# Proteome of rat kidney glomeruli after ex vivo perifusion [1-237 of 6171]

Glomeruli were isolated from rat kidneys by pressing the tissue through a series of meshes. They were then kept in perifusion chambers, an ex vivo setup in which living tissue is continuously supplied with buffer so that its metabolism can be followed over time, and protein was extracted from the tissue left at the end. Glomeruli are the filtering units of the kidney, made of capillary loops lined by endothelial cells and wrapped by podocytes, with mesangial cells in between.

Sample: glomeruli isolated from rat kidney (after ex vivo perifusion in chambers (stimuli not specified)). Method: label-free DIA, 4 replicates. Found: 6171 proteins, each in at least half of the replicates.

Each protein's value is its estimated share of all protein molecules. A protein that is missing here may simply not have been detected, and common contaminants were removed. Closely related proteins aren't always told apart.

| Rank | Gene name | Protein | Abundance (%) |
| --- | --- | --- | --- |
| 1 | Actb | Actin, cytoplasmic 1 | 8.9 |
| 2 | H4c2 | Histone H4 | 7.8 |
| 3 | Hist2h3c2 | Histone H3 | 7.1 |
| 4 | H4f3 | H1.3 linker histone, cluster member | 1.7 |
| 5 | Slc25a5 | ADP/ATP translocase 2 | 1.2 |
| 6 | Atp5f1b | ATP synthase F(1) complex catalytic subunit beta, mitochondrial | 1 |
| 7 | Tmsb4x | Thymosin beta-4 | 1 |
| 8 | Atp5f1a | ATP synthase F(1) complex subunit alpha, mitochondrial | 0.77 |
| 9 | Hspe1 | 10 kDa heat shock protein, mitochondrial | 0.72 |
| 10 | Hspd1 | 60 kDa heat shock protein, mitochondrial | 0.72 |
| 11 | Cox6c2 | Cytochrome c oxidase subunit 6C-2 | 0.7 |
| 12 | Atp5f1d | ATP synthase F(1) complex subunit delta, mitochondrial | 0.68 |
| 13 | Ndufa4 | Ndufa4 protein | 0.66 |
| 14 | Rlc-a | Myosin regulatory light chain RLC-A | 0.66 |
| 15 | Gpx3 | Glutathione peroxidase 3 | 0.61 |
| 16 | Cox5b | Cytochrome c oxidase subunit 5B, mitochondrial | 0.53 |
| 17 | Mdh2 | Malate dehydrogenase, mitochondrial | 0.49 |
| 18 | Cox5a | Cytochrome c oxidase subunit 5A, mitochondrial | 0.44 |
| 19 | Lmna | Prelamin-A/C | 0.43 |
| 20 | Cox4i1 | Cytochrome c oxidase subunit 4 isoform 1, mitochondrial | 0.43 |
| 21 | Atp5me | ATP synthase F(0) complex subunit e, mitochondrial | 0.42 |
| 22 | Anxa2 | Annexin A2 | 0.41 |
| 23 | Atp1a1 | Sodium/potassium-transporting ATPase subunit alpha-1 | 0.41 |
| 24 | H1-0 | Histone H1.0 | 0.4 |
| 25 | Atp5pb | ATP synthase peripheral stalk subunit b, mitochondrial | 0.4 |
| 26 | Gatm | Glycine amidinotransferase, mitochondrial | 0.4 |
| 27 | Tagln2 | Transgelin-2 | 0.39 |
| 28 | Tpm4 | Tropomyosin alpha-4 chain | 0.38 |
| 29 | Atp5pd | ATP synthase peripheral stalk subunit d, mitochondrial | 0.38 |
| 30 | Rap1b | Ras-related protein Rap-1b | 0.36 |
| 31 | Uqcrb | Cytochrome b-c1 complex subunit 7 | 0.35 |
| 32 | Actg2 | Actin, gamma-enteric smooth muscle | 0.34 |
| 33 | LOC120103152 | Cytochrome c oxidase subunit 6B1 | 0.34 |
| 34 | Ehd3 | EH domain-containing protein 3 | 0.34 |
| 35 | Pdia3 | Protein disulfide-isomerase A3 | 0.33 |
| 36 | Tst | Thiosulfate sulfurtransferase | 0.33 |
| 37 | Aldh6a1 | Methylmalonate-semialdehyde/malonate-semialdehyde dehydrogenase [acylating], mitochondrial | 0.33 |
| 38 | Atp5mf | ATP synthase F(0) complex subunit f, mitochondrial | 0.33 |
| 39 | Gapdh | Glyceraldehyde-3-phosphate dehydrogenase | 0.33 |
| 40 | Vdac1 | Non-selective voltage-gated ion channel VDAC1 | 0.32 |
| 41 | Myl6 | Myosin light polypeptide 6 | 0.32 |
| 42 | Gsta3 | Glutathione S-transferase alpha-3 | 0.31 |
| 43 | Idh2 | Isocitrate dehydrogenase [NADP], mitochondrial | 0.3 |
| 44 | Atp5f1e | ATP synthase F(1) complex subunit epsilon, mitochondrial | 0.3 |
| 45 | Got2 | Aspartate aminotransferase, mitochondrial | 0.3 |
| 46 | Vim | Vimentin | 0.3 |
| 47 | Aqp1 | Aquaporin-1 | 0.29 |
| 48 | Etfb | Electron transfer flavoprotein subunit beta | 0.28 |
| 49 | AC095947.1 | Chaperonin 10 | 0.28 |
| 50 | Uqcrq | Cytochrome b-c1 complex subunit 8 | 0.28 |
| 51 | Lamb2 | Laminin subunit beta-2 | 0.28 |
| 52 | Atp1b1 | Sodium/potassium-transporting ATPase subunit beta-1 | 0.28 |
| 53 | Aldob | Fructose-bisphosphate aldolase B | 0.26 |
| 54 | Myh9 | Myosin-9 | 0.26 |
| 55 | Sod1 | Superoxide dismutase [Cu-Zn] | 0.26 |
| 56 | Acat1 | Acetyl-CoA acetyltransferase, mitochondrial | 0.25 |
| 57 | Rpl35 | Large ribosomal subunit protein uL29 | 0.24 |
| 58 | Aco2 | Aconitate hydratase, mitochondrial | 0.24 |
| 59 | Calr | Calreticulin | 0.24 |
| 60 | Mt-co2 | Cytochrome c oxidase subunit 2 | 0.23 |
| 61 | Atp5pf | ATP synthase peripheral stalk subunit F6, mitochondrial | 0.23 |
| 62 | Aldh2 | Aldehyde dehydrogenase, mitochondrial | 0.23 |
| 63 | Gm2a | Ganglioside GM2 activator | 0.23 |
| 64 | Glud1 | Glutamate dehydrogenase 1, mitochondrial | 0.22 |
| 65 | Ak4 | Adenylate kinase 4, mitochondrial | 0.21 |
| 66 | Actn1 | Alpha-actinin-1 | 0.21 |
| 67 | Aadat | Kynurenine/alpha-aminoadipate aminotransferase, mitochondrial | 0.2 |
| 68 | Tuba1a | Tubulin alpha-1A chain | 0.2 |
| 69 | Phb1 | Prohibitin 1 | 0.19 |
| 70 | Rps27a | Ubiquitin-ribosomal protein eS31 fusion protein | 0.19 |
| 71 | Nme2 | Nucleoside diphosphate kinase B | 0.19 |
| 72 | P02761 | Major urinary protein | 0.19 |
| 73 | Anxa1 | Annexin A1 | 0.19 |
| 74 | Glyat | Glycine N-acyltransferase | 0.18 |
| 75 | Ppia | Peptidyl-prolyl cis-trans isomerase A | 0.18 |
| 76 | Rdx | Radixin | 0.18 |
| 77 | Atp5f1c | ATP synthase F(1) complex subunit gamma, mitochondrial | 0.18 |
| 78 | Lamc1 | Laminin subunit gamma 1 | 0.18 |
| 79 | Hsp90ab1 | Heat shock protein HSP 90-beta | 0.18 |
| 80 | Uqcrc2 | Cytochrome b-c1 complex subunit 2, mitochondrial | 0.18 |
| 81 | Lyz1 | Lysozyme C-1 | 0.18 |
| 82 | Agxt2 | Alanine--glyoxylate aminotransferase 2, mitochondrial | 0.18 |
| 83 | Dpp4 | Dipeptidyl peptidase 4 | 0.17 |
| 84 | Nherf2 | Na(+)/H(+) exchange regulatory cofactor NHE-RF2 | 0.17 |
| 85 | Cyp4a2 | Cytochrome P450 4A2 | 0.17 |
| 86 | Anxa5 | Annexin A5 | 0.17 |
| 87 | Atp5po | ATP synthase peripheral stalk subunit OSCP, mitochondrial | 0.17 |
| 88 | Actn4 | Alpha-actinin-4 | 0.17 |
| 89 | Phb2 | Prohibitin-2 | 0.17 |
| 90 | Hspa8 | Heat shock cognate 71 kDa protein | 0.16 |
| 91 | Ndufa12 | NADH dehydrogenase [ubiquinone] 1 alpha subcomplex subunit 12 | 0.16 |
| 92 | Acadm | Medium-chain specific acyl-CoA dehydrogenase, mitochondrial | 0.16 |
| 93 | Arpc3 | Actin-related protein 2/3 complex subunit 3 | 0.16 |
| 94 | Sod2 | Superoxide dismutase [Mn], mitochondrial | 0.15 |
| 95 | Hsp90b1 | Endoplasmin | 0.15 |
| 96 | Lama5 | Laminin subunit alpha 5 | 0.15 |
| 97 | Ywhaz | 14-3-3 protein zeta/delta | 0.15 |
| 98 | Ywhae | 14-3-3 protein epsilon | 0.15 |
| 99 | Cox7a2 | Cytochrome c oxidase subunit 7A2, mitochondrial | 0.15 |
| 100 | Rpl18 | Large ribosomal subunit protein eL18 | 0.15 |
| 101 | Hspg2 | Heparan sulfate proteoglycan 2 | 0.15 |
| 102 | Hsd17b10 | 3-hydroxyacyl-CoA dehydrogenase type-2 | 0.14 |
| 103 | Echs1 | Enoyl-CoA hydratase, mitochondrial | 0.14 |
| 104 | P4hb | Protein disulfide-isomerase | 0.14 |
| 105 | Hspa5 | Endoplasmic reticulum chaperone BiP | 0.14 |
| 106 | Rpl6 | Large ribosomal subunit protein eL6 | 0.14 |
| 107 | Ywhaq | 14-3-3 protein theta | 0.14 |
| 108 | Rpl8 | Large ribosomal subunit protein uL2 | 0.14 |
| 109 | Cltb | Clathrin light chain B | 0.14 |
| 110 | Tgm2 | Protein-glutamine gamma-glutamyltransferase 2 | 0.14 |
| 111 | Gnb2 | Guanine nucleotide-binding protein G(I)/G(S)/G(T) subunit beta-2 | 0.14 |
| 112 | Podxl | Podocalyxin | 0.13 |
| 113 | Txn | Thioredoxin | 0.13 |
| 114 | Tpm3 | Tropomyosin alpha-3 chain | 0.13 |
| 115 | H2az1 | Histone H2A.Z | 0.13 |
| 116 | Rida | 2-iminobutanoate/2-iminopropanoate deaminase | 0.13 |
| 117 | S100a10 | Protein S100-A10 | 0.13 |
| 118 | Rps14 | Small ribosomal subunit protein uS11 | 0.13 |
| 119 | Thy1 | Thy-1 membrane glycoprotein | 0.13 |
| 120 | Slc25a3 | Solute carrier family 25 member 3 | 0.13 |
| 121 | Ak2 | Adenylate kinase 2, mitochondrial | 0.13 |
| 122 | Ttr | Transthyretin | 0.13 |
| 123 | Eno1 | Alpha-enolase | 0.13 |
| 124 | Cyb5a | Cytochrome b5 | 0.13 |
| 125 | Aldh4a1 | Delta-1-pyrroline-5-carboxylate dehydrogenase, mitochondrial | 0.13 |
| 126 | Hadh | Hydroxyacyl-coenzyme A dehydrogenase, mitochondrial | 0.12 |
| 127 | Acadl | Long-chain specific acyl-CoA dehydrogenase, mitochondrial | 0.12 |
| 128 | Cs | Citrate synthase, mitochondrial | 0.12 |
| 129 | Tinagl1 | Tubulointerstitial nephritis antigen-like | 0.12 |
| 130 | Oxct1 | Succinyl-CoA:3-ketoacid coenzyme A transferase 1, mitochondrial | 0.12 |
| 131 | Cat | Catalase | 0.12 |
| 132 | Uqcrc1 | Cytochrome b-c1 complex subunit 1, mitochondrial | 0.12 |
| 133 | Eef1a1 | Elongation factor 1-alpha 1 | 0.12 |
| 134 | Col4a2 | Collagen type IV alpha 2 chain | 0.12 |
| 135 | Capzb | F-actin-capping protein subunit beta | 0.12 |
| 136 | Aldoa | Fructose-bisphosphate aldolase A | 0.12 |
| 137 | Hao2 | 2-Hydroxyacid oxidase 2 | 0.12 |
| 138 | P56571 | ES1 protein homolog, mitochondrial | 0.11 |
| 139 | Tubb2a | Tubulin beta-2A chain | 0.11 |
| 140 | Tufm | Elongation factor Tu, mitochondrial | 0.11 |
| 141 | Hibadh | 3-hydroxyisobutyrate dehydrogenase, mitochondrial | 0.11 |
| 142 | Ywhag | 14-3-3 protein gamma | 0.11 |
| 143 | H1-5 | Histone H1.5 | 0.11 |
| 144 | Rhoa | Transforming protein RhoA | 0.11 |
| 145 | Rpl13 | Large ribosomal subunit protein eL13 | 0.11 |
| 146 | Ndufa13 | NADH dehydrogenase [ubiquinone] 1 alpha subcomplex subunit 13 | 0.11 |
| 147 | Arpc2 | Actin-related protein 2/3 complex subunit 2 | 0.11 |
| 148 | Arpc4 | Actin-related protein 2/3 complex subunit 4 | 0.11 |
| 149 | Cisd1 | CDGSH iron-sulfur domain-containing protein 1 | 0.11 |
| 150 | Akr1a1 | Aldo-keto reductase family 1 member A1 | 0.11 |
| 151 | Sfxn1 | Sideroflexin-1 | 0.1 |
| 152 | Pdha1l1 | Pyruvate dehydrogenase E1 component subunit alpha | 0.1 |
| 153 | Rps9 | Small ribosomal subunit protein uS4 | 0.1 |
| 154 | Eif5a | Eukaryotic translation initiation factor 5A-1 | 0.1 |
| 155 | Rps3 | Small ribosomal subunit protein uS3 | 0.1 |
| 156 | Rps25 | Small ribosomal subunit protein eS25 | 0.1 |
| 157 | S100a6 | Protein S100-A6 | 0.1 |
| 158 | Ndufs5 | NADH dehydrogenase [ubiquinone] iron-sulfur protein 5 | 0.1 |
| 159 | Nphs2 | Podocin | 0.1 |
| 160 | Rab11b | Ras-related protein Rab-11B | 0.1 |
| 161 | Bsg | Basigin | 0.099 |
| 162 | Fxyd2 | Sodium/potassium-transporting ATPase subunit gamma | 0.099 |
| 163 | Hnrnpa2b1 | Heterogeneous nuclear ribonucleoproteins A2/B1 | 0.099 |
| 164 | Sdha | Succinate dehydrogenase [ubiquinone] flavoprotein subunit, mitochondrial | 0.096 |
| 165 | Pc | Pyruvate carboxylase, mitochondrial | 0.096 |
| 166 | Itgb1 | Integrin beta-1 | 0.096 |
| 167 | Myo1c | Unconventional myosin-Ic | 0.096 |
| 168 | Suclg2 | Succinate--CoA ligase | 0.095 |
| 169 | Eci1 | Enoyl-CoA delta isomerase 1, mitochondrial | 0.095 |
| 170 | Dao | D-amino-acid oxidase | 0.095 |
| 171 | Ass1 | Argininosuccinate synthase | 0.095 |
| 172 | Hoga1 | 4-hydroxy-2-oxoglutarate aldolase, mitochondrial | 0.095 |
| 173 | Col6a1 | Collagen type VI alpha 1 chain | 0.094 |
| 174 | Cd9 | CD9 antigen | 0.094 |
| 175 | Pdhb | Pyruvate dehydrogenase E1 component subunit beta, mitochondrial | 0.094 |
| 176 | Fhl2 | Four and a half LIM domains protein 2 | 0.094 |
| 177 | Sri | Sorcin | 0.092 |
| 178 | Sptan1 | Spectrin alpha chain, non-erythrocytic 1 | 0.092 |
| 179 | Ivd | Isovaleryl-CoA dehydrogenase, mitochondrial | 0.092 |
| 180 | Vdac2 | Non-selective voltage-gated ion channel VDAC2 | 0.092 |
| 181 | Nid2 | Nidogen-2 | 0.092 |
| 182 | Akr1b1 | Aldo-keto reductase family 1 member B1 | 0.091 |
| 183 | Nherf1 | Na(+)/H(+) exchange regulatory cofactor NHE-RF1 | 0.091 |
| 184 | Sptbn1 | Spectrin beta chain | 0.09 |
| 185 | Rpl35a | Large ribosomal subunit protein eL33 | 0.089 |
| 186 | Etfa | Electron transfer flavoprotein subunit alpha, mitochondrial | 0.089 |
| 187 | Ndufb10 | NADH dehydrogenase [ubiquinone] 1 beta subcomplex subunit 10 | 0.089 |
| 188 | Dlst | Dihydrolipoyllysine-residue succinyltransferase component of 2-oxoglutarate dehydrogenase complex, mitochondrial | 0.089 |
| 189 | Canx | Calnexin | 0.088 |
| 190 | Capza2 | F-actin-capping protein subunit alpha-2 | 0.087 |
| 191 | Sucla2 | Succinate--CoA ligase | 0.087 |
| 192 | Fkbp1a | Peptidyl-prolyl cis-trans isomerase FKBP1A | 0.086 |
| 193 | Sdhb | Succinate dehydrogenase [ubiquinone] iron-sulfur subunit, mitochondrial | 0.086 |
| 194 | Hadhb | Trifunctional enzyme subunit beta, mitochondrial | 0.086 |
| 195 | Ndufs7 | NADH dehydrogenase [ubiquinone] iron-sulfur protein 7, mitochondrial | 0.085 |
| 196 | Ogdh | 2-oxoglutarate dehydrogenase complex component E1 | 0.084 |
| 197 | Mdh1 | Malate dehydrogenase, cytoplasmic | 0.083 |
| 198 | Idh3a | Isocitrate dehydrogenase [NAD] subunit alpha, mitochondrial | 0.083 |
| 199 | Acsm2 | Acyl-coenzyme A synthetase ACSM2, mitochondrial | 0.083 |
| 200 | Rab1A | Ras-related protein Rab-1A | 0.082 |
| 201 | Prdx3 | Thioredoxin-dependent peroxide reductase, mitochondrial | 0.081 |
| 202 | Hspa9 | Stress-70 protein, mitochondrial | 0.081 |
| 203 | Actr2 | Actin-related protein 2 | 0.081 |
| 204 | Ndufv1 | NADH dehydrogenase [ubiquinone] flavoprotein 1, mitochondrial | 0.08 |
| 205 | Cryz | Quinone oxidoreductase | 0.078 |
| 206 | Rpl17 | Large ribosomal subunit protein uL22 | 0.078 |
| 207 | Rac1 | Ras-related C3 botulinum toxin substrate 1 | 0.076 |
| 208 | Gstp1 | Glutathione S-transferase P | 0.076 |
| 209 | Tinag | Tubulointerstitial nephritis antigen | 0.075 |
| 210 | Mpst | 3-mercaptopyruvate sulfurtransferase | 0.075 |
| 211 | Hnrnpa3 | Heterogeneous nuclear ribonucleoprotein A3 | 0.074 |
| 212 | Pecr | Peroxisomal trans-2-enoyl-CoA reductase | 0.074 |
| 213 | Vcl | Vinculin | 0.073 |
| 214 | Msn | Moesin | 0.073 |
| 215 | Cyc1 | Cytochrome c-1 | 0.073 |
| 216 | Sec61b | Protein transport protein Sec61 subunit beta | 0.072 |
| 217 | Hadha | Trifunctional enzyme subunit alpha, mitochondrial | 0.072 |
| 218 | Aldh7a1 | Alpha-aminoadipic semialdehyde dehydrogenase | 0.071 |
| 219 | Ppib | Peptidyl-prolyl cis-trans isomerase B | 0.071 |
| 220 | Gsta1 | Glutathione S-transferase alpha-1 | 0.071 |
| 221 | Crip2 | Cysteine-rich protein 2 | 0.07 |
| 222 | Uqcrfs1 | Cytochrome b-c1 complex subunit Rieske, mitochondrial | 0.07 |
| 223 | Rps6 | Small ribosomal subunit protein eS6 | 0.068 |
| 224 | Enpep | Glutamyl aminopeptidase | 0.068 |
| 225 | Atp5mg | ATP synthase F(0) complex subunit g, mitochondrial | 0.068 |
| 226 | Rps16 | Small ribosomal subunit protein uS9 | 0.067 |
| 227 | Ces1f | Liver carboxylesterase 1F | 0.067 |
| 228 | Fh | Fumarate hydratase, mitochondrial | 0.065 |
| 229 | Rps4x | Small ribosomal subunit protein eS4 | 0.064 |
| 230 | Immt | MICOS complex subunit Mic60 | 0.064 |
| 231 | Atp6v1e1 | V-type proton ATPase subunit E 1 | 0.064 |
| 232 | Clic4 | Chloride intracellular channel protein 4 | 0.064 |
| 233 | Nnt | proton-translocating NAD(P)(+) transhydrogenase | 0.064 |
| 234 | Park7 | Parkinson disease protein 7 homolog | 0.064 |
| 235 | Dld | Dihydrolipoyl dehydrogenase, mitochondrial | 0.064 |
| 236 | Ndufc2 | NADH dehydrogenase [ubiquinone] 1 subunit C2 | 0.064 |
| 237 | Ak3 | GTP:AMP phosphotransferase AK3, mitochondrial | 0.063 |

Tubular enzymes such as Gatm, Aldh6a1 and Gsta3 are prominent, so the sieved preparation likely carries tubule fragments. Ehd3, a glomerular endothelial protein, and smooth-muscle actin and myosin light chains reflect the vascular and mesangial parts of the tuft.